**Gm15294 (Predicted gene 15294), Mus musculus**

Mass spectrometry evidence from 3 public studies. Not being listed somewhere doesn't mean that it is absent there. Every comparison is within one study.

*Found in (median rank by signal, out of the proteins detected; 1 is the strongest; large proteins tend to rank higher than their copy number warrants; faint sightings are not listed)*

muscle — #190 of 3500 (1 study)
tendon — #500 of 2300 (1 study)
cardiomyocytes — #530 of 910 (1 study)